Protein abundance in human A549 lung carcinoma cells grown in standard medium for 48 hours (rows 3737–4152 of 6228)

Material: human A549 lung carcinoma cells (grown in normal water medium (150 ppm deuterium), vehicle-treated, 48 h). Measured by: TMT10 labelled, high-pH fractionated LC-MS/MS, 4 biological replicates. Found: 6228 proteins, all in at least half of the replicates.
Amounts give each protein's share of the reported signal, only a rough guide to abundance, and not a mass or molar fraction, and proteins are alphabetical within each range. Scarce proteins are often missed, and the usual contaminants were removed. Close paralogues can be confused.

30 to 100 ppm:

| gene | protein |
| --- | --- |
| ABCB10 | ATP-binding cassette sub-family B member 10, mitochondrial |
| ABHD12 | Lysophosphatidylserine lipase ABHD12 |
| ABRAXAS2 | BRISC complex subunit Abraxas 2 |
| ABTB3 | Ankyrin repeat- and BTB/POZ domain-containing protein 3 |
| ACADS | Short-chain specific acyl-CoA dehydrogenase, mitochondrial |
| ACSF2 | Medium-chain acyl-CoA ligase ACSF2, mitochondrial |
| ADO | 2-aminoethanethiol dioxygenase |
| ADPRS | ADP-ribosylhydrolase ARH3 |
| AGTRAP | Type-1 angiotensin II receptor-associated protein |
| AHCYL2 | Adenosylhomocysteinase 3 |
| AK6 | Adenylate kinase isoenzyme 6 |
| ALAS1 | 5-aminolevulinate synthase, non-specific, mitochondrial |
| ALDH6A1 | Methylmalonate-semialdehyde/malonate-semialdehyde dehydrogenase [acylating], mitochondrial |
| ALG1 | Chitobiosyldiphosphodolichol beta-mannosyltransferase |
| ANKZF1 | tRNA endonuclease ANKZF1 |
| APAF1 | Apoptotic protease-activating factor 1 |
| APC | Adenomatous polyposis coli protein |
| APOOL | MICOS complex subunit MIC27 |
| ARHGEF11 | Rho guanine nucleotide exchange factor 11 |
| ARHGEF28 | Rho guanine nucleotide exchange factor 28 |
| ARID1B | AT-rich interactive domain-containing protein 1B |
| ARMC1 | Armadillo repeat-containing protein 1 |
| ARMC10 | Armadillo repeat-containing protein 10 |
| ARMC6 | Armadillo repeat-containing protein 6 |
| ARPP19 | cAMP-regulated phosphoprotein 19 |
| ARRB2 | Beta-arrestin-2 |
| ASAP2 | Arf-GAP with SH3 domain, ANK repeat and PH domain-containing protein 2 |
| ASMTL | Probable bifunctional dTTP/UTP pyrophosphatase/methyltransferase protein |
| ATF7 | Cyclic AMP-dependent transcription factor ATF-7 |
| ATG5 | Autophagy protein 5 |
| ATP5MJ | ATP synthase F(0) complex subunit j, mitochondrial |
| ATP6V0A2 | V-type proton ATPase 116 kDa subunit a 2 |
| ATP6V1D | V-type proton ATPase subunit D |
| ATPAF1 | ATP synthase mitochondrial F1 complex assembly factor 1 |
| AURKA | Aurora kinase A |
| AURKB | Aurora kinase B |
| B2M | Beta-2-microglobulin |
| BAG1 | BAG family molecular chaperone regulator 1 |
| BAG4 | BAG family molecular chaperone regulator 4 |
| BAZ2B | Bromodomain adjacent to zinc finger domain protein 2B |
| BBX | HMG box transcription factor BBX |
| BCAS3 | BCAS3 microtubule associated cell migration factor |
| BCKDHA | 2-oxoisovalerate dehydrogenase subunit alpha, mitochondrial |
| BCR | Breakpoint cluster region protein |
| BIN3 | Bridging integrator 3 |
| BMP1 | Bone morphogenetic protein 1 |
| BOLA3 | BolA-like protein 3 |
| BRAT1 | Integrator complex assembly factor BRAT1 |
| BRF1 | Transcription factor IIIB 90 kDa subunit |
| BRI3BP | BRI3-binding protein |
| C11orf68 | UPF0696 protein C11orf68 |
| C2CD5 | C2 domain-containing protein 5 |
| CAMK1D | Calcium/calmodulin-dependent protein kinase type 1D |
| CAMKK1 | Calcium/calmodulin-dependent protein kinase kinase 1 |
| CAPN7 | Calpain-7 |
| CARHSP1 | Calcium-regulated heat-stable protein 1 |
| CASP6 | Caspase-6 |
| CAVIN3 | Caveolae-associated protein 3 |
| CCDC102A | Coiled-coil domain-containing protein 102A |
| CCDC51 | Mitochondrial potassium channel |
| CCDC59 | Thyroid transcription factor 1-associated protein 26 |
| CCDC91 | Coiled-coil domain-containing protein 91 |
| CCNH | Cyclin-H |
| CDK5 | Cyclin-dependent kinase 5 |
| CDK7 | Cyclin-dependent kinase 7 |
| CEP290 | Centrosomal protein of 290 kDa |
| CEP78 | Centrosomal protein of 78 kDa |
| CFAP36 | Cilia- and flagella-associated protein 36 |
| CGGBP1 | CGG triplet repeat-binding protein 1 |
| CHAF1A | Chromatin assembly factor 1 subunit A |
| CHAF1B | Chromatin assembly factor 1 subunit B |
| CHCHD6 | MICOS complex subunit MIC25 |
| CHP1 | Calcineurin B homologous protein 1 |
| CLPP | ATP-dependent Clp protease proteolytic subunit, mitochondrial |
| CNOT9 | CCR4-NOT transcription complex subunit 9 |
| COG1 | Conserved oligomeric Golgi complex subunit 1 |
| COG8 | Conserved oligomeric Golgi complex subunit 8 |
| COMMD10 | COMM domain-containing protein 10 |
| COMMD3 | COMM domain-containing protein 3 |
| COPS8 | COP9 signalosome complex subunit 8 |
| COQ5 | 2-methoxy-6-polyprenyl-1,4-benzoquinol methylase, mitochondrial |
| CORO7 | Coronin-7 |
| COX19 | Cytochrome c oxidase assembly protein COX19 |
| DAPK1 | Death-associated protein kinase 1 |
| DBT | Lipoamide acyltransferase component of branched-chain alpha-keto acid dehydrogenase complex, mitochondrial |
| DCUN1D4 | DCN1-like protein 4 |
| DMAC2 | Distal membrane-arm assembly complex protein 2 |
| DNAJC21 | DnaJ homolog subfamily C member 21 |
| DOCK1 | Dedicator of cytokinesis protein 1 |
| DR1 | Protein Dr1 |
| DUS3L | tRNA-dihydrouridine(47) synthase [NAD(P)(+)]-like |
| DUSP11 | RNA/RNP complex-1-interacting phosphatase |
| DYNLRB1/DYNLRB2 | Dynein light chain roadblock-type 1 |
| DYNLT1 | Dynein light chain Tctex-type 1 |
| DYNLT3 | Dynein light chain Tctex-type 3 |
| EED | Polycomb protein EED |
| EHMT2 | Histone-lysine N-methyltransferase EHMT2 |
| ELMO1 | Engulfment and cell motility protein 1 |
| EMC10 | ER membrane protein complex subunit 10 |
| ENDOD1 | Endonuclease domain-containing 1 protein |
| ENY2 | Transcription and mRNA export factor ENY2 |
| ERICH5 | Glutamate-rich protein 5 |
| EVL | Ena/VASP-like protein |
| EXOC2 | Exocyst complex component 2 |
| EXOSC3 | Exosome complex component RRP40 |
| FAM162A | Protein FAM162A |
| FAM177A1 | Protein FAM177A1 |
| FAM234A | Protein FAM234A |
| FBLL1 | RNA 2'-O-methyltransferase FBLL1 |
| FBXO30 | F-box only protein 30 |
| FKBP7 | Peptidyl-prolyl cis-trans isomerase FKBP7 |
| FLAD1 | FAD synthase |
| FNBP1L | Formin-binding protein 1-like |
| FRA10AC1 | Protein FRA10AC1 |
| FSTL1 | Follistatin-related protein 1 |
| FTH1 | Ferritin heavy chain |
| FUT8 | Alpha-(1,6)-fucosyltransferase |
| FZD2 | Frizzled-2 |
| GALK2 | N-acetylgalactosamine kinase |
| GAN | Gigaxonin |
| GCDH | Glutaryl-CoA dehydrogenase, mitochondrial |
| GET3 | ATPase GET3 |
| GGA3 | ADP-ribosylation factor-binding protein GGA3 |
| GLIPR2 | Golgi-associated plant pathogenesis-related protein 1 |
| GNG12 | Guanine nucleotide-binding protein G(I)/G(S)/G(O) subunit gamma-12 |
| GNL1 | Guanine nucleotide-binding protein-like 1 |
| GPATCH1 | G patch domain-containing protein 1 |
| GSTZ1 | Maleylacetoacetate isomerase |
| GTF2A2 | Transcription initiation factor IIA subunit 2 |
| H3-3A | Histone H3.3 |
| HAUS1 | HAUS augmin-like complex subunit 1 |
| HAUS8 | HAUS augmin-like complex subunit 8 |
| HDAC3 | Histone deacetylase 3 |
| HDHD5 | Haloacid dehalogenase-like hydrolase domain-containing 5 |
| HEATR5B | HEAT repeat-containing protein 5B |
| HECTD3 | E3 ubiquitin-protein ligase HECTD3 |
| HIP1R | Huntingtin-interacting protein 1-related protein |
| HOMER3 | Homer protein homolog 3 |
| HS2ST1 | Heparan sulfate 2-O-sulfotransferase 1 |
| HSDL1 | Inactive hydroxysteroid dehydrogenase-like protein 1 |
| HTT | Huntingtin |
| IFT70B/IFT70A | Intraflagellar transport protein 70B |
| INTS11 | Integrator complex subunit 11 |
| INTS4 | Integrator complex subunit 4 |
| INTS7 | Integrator complex subunit 7 |
| IQGAP2 | Ras GTPase-activating-like protein IQGAP2 |
| ISYNA1 | Inositol-3-phosphate synthase 1 |
| ITPRIP | Inositol 1,4,5-trisphosphate receptor-interacting protein |
| ITSN1 | Intersectin-1 |
| KCMF1 | E3 ubiquitin-protein ligase KCMF1 |
| KCTD15 | BTB/POZ domain-containing protein KCTD15 |
| KGD4 | Alpha-ketoglutarate dehydrogenase component 4 |
| KIAA1671 | Uncharacterized protein KIAA1671 |
| KIAA2013 | Uncharacterized protein KIAA2013 |
| KIF13A | Kinesin-like protein KIF13A |
| KIF15 | Kinesin-like protein KIF15 |
| KIF16B | Kinesin-like protein KIF16B |
| KIF1B | Kinesin-like protein KIF1B |
| KIF3A | Kinesin-like protein KIF3A |
| KIF3B | Kinesin-like protein KIF3B |
| KLHDC4 | Kelch domain-containing protein 4 |
| KLHL12 | Kelch-like protein 12 |
| LAMTOR5 | Ragulator complex protein LAMTOR5 |
| LIPA | Lysosomal acid lipase/cholesteryl ester hydrolase |
| LMAN2L | VIP36-like protein |
| LPCAT2 | Lysophosphatidylcholine acyltransferase 2 |
| LSM2 | U6 snRNA-associated Sm-like protein LSm2 |
| LSM3 | U6 snRNA-associated Sm-like protein LSm3 |
| LSM4 | U6 snRNA-associated Sm-like protein LSm4 |
| LYSMD2 | LysM and putative peptidoglycan-binding domain-containing protein 2 |
| MALT1 | Mucosa-associated lymphoid tissue lymphoma translocation protein 1 |
| MAN2B1 | Lysosomal alpha-mannosidase |
| MAP3K2 | Mitogen-activated protein kinase kinase kinase 2 |
| MAP3K7 | Mitogen-activated protein kinase kinase kinase 7 |
| MAP4K5 | Mitogen-activated protein kinase kinase kinase kinase 5 |
| MAPKAPK2 | MAP kinase-activated protein kinase 2 |
| MAX | Protein max |
| MCRS1 | Microspherule protein 1 |
| MDC1 | Mediator of DNA damage checkpoint protein 1 |
| MED17 | Mediator of RNA polymerase II transcription subunit 17 |
| MED20 | Mediator of RNA polymerase II transcription subunit 20 |
| MED25 | Mediator of RNA polymerase II transcription subunit 25 |
| MED27 | Mediator of RNA polymerase II transcription subunit 27 |
| MEF2D/MEF2C/MEF2A | Myocyte-specific enhancer factor 2D |
| MICALL2 | MICAL-like protein 2 |
| MIOS | GATOR2 complex protein MIOS |
| MIX23 | Protein MIX23 |
| MKRN2 | E3 ubiquitin-protein ligase makorin-2 |
| MLF2 | Myeloid leukemia factor 2 |
| MOB2 | MOB kinase activator 2 |
| MPHOSPH8 | M-phase phosphoprotein 8 |
| MRPL14 | Large ribosomal subunit protein uL14m |
| MRPL20 | Large ribosomal subunit protein bL20m |
| MRPL23 | Large ribosomal subunit protein uL23m |
| MRPL27 | Large ribosomal subunit protein bL27m |
| MRPL32 | Large ribosomal subunit protein bL32m |
| MRPL50 | Large ribosomal subunit protein mL50 |
| MRPS17 | Small ribosomal subunit protein uS17m |
| MSH3 | DNA mismatch repair protein Msh3 |
| MSRA | Mitochondrial peptide methionine sulfoxide reductase |
| MVD | Diphosphomevalonate decarboxylase |
| MYCBP | c-Myc-binding protein |
| MYD88 | Myeloid differentiation primary response protein MyD88 |
| MYLK | Myosin light chain kinase, smooth muscle |
| MYO19 | Unconventional myosin-XIX |
| NAA20 | N-alpha-acetyltransferase 20 |
| NADK2 | NAD kinase 2, mitochondrial |
| NADSYN1 | Glutamine-dependent NAD(+) synthetase |
| NBEAL2 | Neurobeachin-like protein 2 |
| NCOA3 | Nuclear receptor coactivator 3 |
| NDUFAF5 | Arginine-hydroxylase NDUFAF5, mitochondrial |
| NDUFB3 | NADH dehydrogenase [ubiquinone] 1 beta subcomplex subunit 3 |
| NDUFB8 | NADH dehydrogenase [ubiquinone] 1 beta subcomplex subunit 8, mitochondrial |
| NDUFS4 | NADH dehydrogenase [ubiquinone] iron-sulfur protein 4, mitochondrial |
| NECTIN3 | Nectin-3 |
| NEK7 | Serine/threonine-protein kinase Nek7 |
| NEO1 | Neogenin |
| NFKBIB | NF-kappa-B inhibitor beta |
| NFX1 | Transcriptional repressor NF-X1 |
| NHSL3 | NHS-like protein 3 |
| NIPSNAP3A | Protein NipSnap homolog 3A |
| NIT1 | Deaminated glutathione amidase |
| NKAP | NF-kappa-B-activating protein |
| NMRAL1 | NmrA-like family domain-containing protein 1 |
| NMT2 | Glycylpeptide N-tetradecanoyltransferase 2 |
| NR0B1 | Nuclear receptor subfamily 0 group B member 1 |
| NUBP1 | Cytosolic Fe-S cluster assembly factor NUBP1 |
| NUBP2 | Cytosolic Fe-S cluster assembly factor NUBP2 |
| NXN | Nucleoredoxin |
| OFD1 | Centriole and centriolar satellite protein OFD1 |
| ORC3 | Origin recognition complex subunit 3 |
| OSBPL3 | Oxysterol-binding protein-related protein 3 |
| PAFAH1B2 | Platelet-activating factor acetylhydrolase IB subunit alpha2 |
| PAK1 | Serine/threonine-protein kinase PAK 1 |
| PAPPA | Pappalysin-1 |
| PDPR | Pyruvate dehydrogenase phosphatase regulatory subunit, mitochondrial |
| PDRG1 | p53 and DNA damage-regulated protein 1 |
| PEF1 | Peflin |
| PEG10 | Retrotransposon-derived protein PEG10 |
| PFDN5 | Prefoldin subunit 5 |
| PFKFB2 | 6-phosphofructo-2-kinase/fructose-2,6-bisphosphatase 2 |
| PHF10 | PHD finger protein 10 |
| PHLDA1 | Pleckstrin homology-like domain family A member 1 |
| PHLDB1 | Pleckstrin homology-like domain family B member 1 |
| PIGG | GPI ethanolamine phosphate transferase 2, catalytic subunit |
| PIGO | GPI ethanolamine phosphate transferase 3, catalytic subunit |
| PIP4K2A | Phosphatidylinositol 5-phosphate 4-kinase type-2 alpha |
| PML | Protein PML |
| PNKP | Bifunctional polynucleotide phosphatase/kinase |
| POLR1F | DNA-directed RNA polymerase I subunit RPA43 |
| POLR3B | DNA-directed RNA polymerase III subunit RPC2 |
| POLR3F | DNA-directed RNA polymerase III subunit RPC6 |
| POP4 | Ribonuclease P protein subunit p29 |
| PPL | Periplakin |
| PPM1F | Protein phosphatase 1F |
| PPP1R8 | Nuclear inhibitor of protein phosphatase 1 |
| PRPSAP1 | Phosphoribosyl pyrophosphate synthase-associated protein 1 |
| PRSS23 | Serine protease 23 |
| PTPN14 | Tyrosine-protein phosphatase non-receptor type 14 |
| QSER1 | Glutamine and serine-rich protein 1 |
| RAB5B | Ras-related protein Rab-5B |
| RALBP1 | RalA-binding protein 1 |
| RAMAC | RNA guanine-N7 methyltransferase activating subunit |
| RANBP10 | Ran-binding protein 10 |
| RAPGEF6 | Rap guanine nucleotide exchange factor 6 |
| RASSF2 | Ras association domain-containing protein 2 |
| RB1CC1 | RB1-inducible coiled-coil protein 1 |
| RBM33 | RNA-binding protein 33 |
| RBM45 | RNA-binding protein 45 |
| RBP1 | Retinol-binding protein 1 |
| RGPD3 | RanBP2-like and GRIP domain-containing protein 3 |
| RGPD8/RGPD5 | RANBP2-like and GRIP domain-containing protein 8 |
| RHBDF2 | Inactive rhomboid protein 2 |
| RHOB | Rho-related GTP-binding protein RhoB |
| RIOK1 | Serine/threonine-protein kinase RIO1 |
| RIOK3 | Serine/threonine-protein kinase RIO3 |
| RLIG1 | RNA ligase 1 |
| RNF113A | E3 ubiquitin-protein ligase RNF113A |
| ROR1 | Inactive tyrosine-protein kinase transmembrane receptor ROR1 |
| RPL22L1 | Ribosomal protein eL22-like |
| RPP40 | Ribonuclease P protein subunit p40 |
| RTN3 | Reticulon-3 |
| RUSF1 | RUS family member 1 |
| S100A3 | Protein S100-A3 |
| SACS | Sacsin |
| SAR1B | Small COPII coat GTPase SAR1B |
| SCLY | Selenocysteine lyase |
| SCML2 | Sex comb on midleg-like protein 2 |
| SH3D19 | SH3 domain-containing protein 19 |
| SHANK2 | SH3 and multiple ankyrin repeat domains protein 2 |
| SIRT3 | NAD-dependent protein deacetylase sirtuin-3, mitochondrial |
| SLBP | Histone RNA hairpin-binding protein |
| SLC12A7 | Solute carrier family 12 member 7 |
| SLC20A1 | Sodium-dependent phosphate transporter 1 |
| SLC25A15 | Mitochondrial ornithine transporter 1 |
| SLC33A1 | Acetyl-coenzyme A transporter 1 |
| SLC35B2 | Adenosine 3'-phospho 5'-phosphosulfate transporter 1 |
| SLC38A1 | Sodium-coupled neutral amino acid symporter 1 |
| SLMAP | Sarcolemmal membrane-associated protein |
| SLX9 | Ribosome biogenesis protein SLX9 homolog |
| SMOC1 | SPARC-related modular calcium-binding protein 1 |
| SNX7 | Sorting nexin-7 |
| SNX8 | Sorting nexin-8 |
| SNX9 | Sorting nexin-9 |
| SPCS3 | Signal peptidase complex subunit 3 |
| SRBD1 | S1 RNA-binding domain-containing protein 1 |
| STAT6 | Signal transducer and activator of transcription 6 |
| STK38 | Serine/threonine-protein kinase 38 |
| STK39 | STE20/SPS1-related proline-alanine-rich protein kinase |
| STXBP1 | Syntaxin-binding protein 1 |
| SUSD2 | Sushi domain-containing protein 2 |
| SUZ12 | Polycomb protein SUZ12 |
| SZRD1 | SUZ RNA-binding domain-containing |
| TACO1 | Translational activator of cytochrome c oxidase 1 |
| TAOK3 | Serine/threonine-protein kinase TAO3 |
| TBC1D24 | TBC1 domain family member 24 |
| TENT4B | Terminal nucleotidyltransferase 4B |
| TFE3 | Transcription factor E3 |
| THSD4 | Thrombospondin type-1 domain-containing protein 4 |
| THYN1 | Thymocyte nuclear protein 1 |
| TMED8 | Protein TMED8 |
| TMEM179B | Transmembrane protein 179B |
| TMEM30A | Cell cycle control protein 50A |
| TMT1B | Thiol S-methyltransferase TMT1B |
| TOM1 | Target of Myb1 membrane trafficking protein |
| TOM1L1 | TOM1-like protein 1 |
| TOM1L2 | TOM1-like protein 2 |
| TOR4A | Torsin-4A |
| TPBG | Trophoblast glycoprotein |
| TPMT | Thiopurine S-methyltransferase |
| TPP1 | Tripeptidyl-peptidase 1 |
| TRIM24 | Transcription intermediary factor 1-alpha |
| TRIM32 | E3 ubiquitin-protein ligase TRIM32 |
| TRIM4 | E3 ubiquitin-protein ligase TRIM4 |
| TRIM5 | Tripartite motif-containing protein 5 |
| TRMT61A | tRNA (adenine(58)-N(1))-methyltransferase catalytic subunit TRMT61A |
| TSC2 | Tuberin |
| TSPO | Translocator protein |
| TUT4 | Terminal uridylyltransferase 4 |
| TVP23B/TVP23C | Golgi apparatus membrane protein TVP23 homolog B |
| TXNDC9 | Thioredoxin domain-containing protein 9 |
| TXNL4A | Thioredoxin-like protein 4A |
| TXNRD2 | Thioredoxin reductase 2, mitochondrial |
| UBE2G2 | Ubiquitin-conjugating enzyme E2 G2 |
| UBL7 | Ubiquitin-like protein 7 |
| UBR2 | E3 ubiquitin-protein ligase UBR2 |
| UPF3B | Regulator of nonsense transcripts 3B |
| UQCC1 | Ubiquinol-cytochrome c reductase complex assembly factor 1 |
| UQCC2 | Ubiquinol-cytochrome c reductase complex assembly factor 2 |
| URB2 | Unhealthy ribosome biogenesis protein 2 homolog |
| UTP23 | rRNA-processing protein UTP23 homolog |
| VEZT | Vezatin |
| VKORC1 | Vitamin K epoxide reductase complex subunit 1 |
| VPS11 | Vacuolar protein sorting-associated protein 11 homolog |
| VPS36 | Vacuolar protein-sorting-associated protein 36 |
| VPS52 | Vacuolar protein sorting-associated protein 52 homolog |
| WAC | WW domain-containing adapter protein with coiled-coil |
| WDR55 | WD repeat-containing protein 55 |
| WWC1 | Protein KIBRA |
| WWP2 | NEDD4-like E3 ubiquitin-protein ligase WWP2 |
| XPNPEP3 | Xaa-Pro aminopeptidase 3 |
| YES1 | Tyrosine-protein kinase Yes |
| YIPF4 | Protein YIPF4 |
| ZDHHC13 | Palmitoyltransferase ZDHHC13 |
| ZMYM2 | Zinc finger MYM-type protein 2 |
| ZNF143/ZNF76 | Zinc finger protein 143 |
| ZNF330 | Zinc finger protein 330 |
| ZNF574 | Zinc finger protein 574 |
| ZNF593 | Zinc finger protein 593 |

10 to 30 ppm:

| gene name | protein |
| --- | --- |
| ABCG2 | Broad substrate specificity ATP-binding cassette transporter ABCG2 |
| ANAPC2 | Anaphase-promoting complex subunit 2 |
| ATP2B4 | Plasma membrane calcium-transporting ATPase 4 |
| BAD | Bcl2-associated agonist of cell death |
| CRYZL1 | Quinone oxidoreductase-like protein 1 |
| DPY19L1 | Protein C-mannosyl-transferase DPY19L1 |
| EEFSEC | Selenocysteine-specific elongation factor |
| EML2 | Echinoderm microtubule-associated protein-like 2 |
| GALNT10 | Polypeptide N-acetylgalactosaminyltransferase 10 |
| GINS3 | DNA replication complex GINS protein PSF3 |
| GLE1 | mRNA export factor GLE1 |
| GPAT4 | Glycerol-3-phosphate acyltransferase 4 |
| GSDMD | Gasdermin-D |
| IGFBP7 | Insulin-like growth factor-binding protein 7 |
| IKBKB | Inhibitor of nuclear factor kappa-B kinase subunit beta |
| KIAA1143 | Uncharacterized protein KIAA1143 |
| MED23 | Mediator of RNA polymerase II transcription subunit 23 |
| MED4 | Mediator of RNA polymerase II transcription subunit 4 |
| MFSD10 | Major facilitator superfamily domain-containing protein 10 |
| MRPS11 | Small ribosomal subunit protein uS11m |
| NME4 | Nucleoside diphosphate kinase, mitochondrial |
| PIGK | GPI-anchor transamidase |
| PINX1 | PIN2/TERF1-interacting telomerase inhibitor 1 |
| PLCB4 | 1-phosphatidylinositol 4,5-bisphosphate phosphodiesterase beta-4 |
| POLE | DNA polymerase epsilon catalytic subunit A |
| POLR2K | DNA-directed RNA polymerases I, II, and III subunit RPABC4 |
| PTBP2 | Polypyrimidine tract-binding protein 2 |
| RAB27B | Ras-related protein Rab-27B |
| RDH13 | Retinol dehydrogenase 13 |
| RTN4IP1 | NAD(P)H oxidoreductase RTN4IP1, mitochondrial |
| SBF1 | Myotubularin-related protein 5 |
| SENP6 | Sentrin-specific protease 6 |
| SLC67A1 | Solute carrier family 67 member A1 |
| SMG7 | Nonsense-mediated mRNA decay factor SMG7 |
| SMG9 | Nonsense-mediated mRNA decay factor SMG9 |
| SPPL2A | Signal peptide peptidase-like 2A |
| TIA1 | Cytotoxic granule associated RNA binding protein TIA1 |
| TIPIN | TIMELESS-interacting protein |
| TMED3 | Transmembrane emp24 domain-containing protein 3 |
| TMEM9 | Proton-transporting V-type ATPase complex assembly regulator TMEM9 |
| USP16 | Ubiquitin carboxyl-terminal hydrolase 16 |
| USP25 | Ubiquitin carboxyl-terminal hydrolase 25 |
| VEZF1 | Vascular endothelial zinc finger 1 |
| VPS26B | Vacuolar protein sorting-associated protein 26B |
| WDR89 | WD repeat-containing protein 89 |
| WIPF2 | WAS/WASL-interacting protein family member 2 |
| ZMYM4 | Zinc finger MYM-type protein 4 |